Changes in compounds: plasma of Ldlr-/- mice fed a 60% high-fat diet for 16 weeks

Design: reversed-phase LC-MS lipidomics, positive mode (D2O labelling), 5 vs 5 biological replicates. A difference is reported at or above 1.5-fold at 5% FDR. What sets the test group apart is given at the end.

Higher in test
* SM 34:3;O2 [7.8-fold]
* SM 38:3;O2 [5.6-fold]
* SM 36:3;O2 [5-fold]
* SM 36:2;O2 [2.8-fold]
* SM 38:2;O2 [2.3-fold]
* SM 40:3;O2 [2-fold]
* SM 40:2;O2 [1.7-fold]
* Cer 18:0;O2/22:0 [1.6-fold]
* Cer 18:1;O2/24:0 [1.5-fold]
* Cer 18:1;O2/23:0 [1.5-fold]

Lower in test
* SM 36:1;O2 [1.7-fold]

What differed: trans-unsaturated vs cis-unsaturated high-fat diet, no myriocin. LDL-receptor-deficient mice, a model of diet-induced atherosclerosis, were fed for 16 weeks a 60% fat diet made either from partially hydrogenated vegetable oil, rich in trans fatty acids such as elaidic acid, or from lard and olive oil, rich in cis monounsaturated fat. Neither diet contained myriocin. Plasma was collected after heavy-water labelling and its sphingolipids were measured by LC-MS.

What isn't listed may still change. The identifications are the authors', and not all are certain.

The rises concentrate in sphingomyelins with two or three double bonds, such as SM 34:3;O2, SM 36:3;O2 and SM 38:3;O2, which likely reflects the different fatty acids supplied by the two fats. A few very-long-chain ceramides and dihydroceramides increase modestly, while SM 36:1;O2 is lower on the trans diet.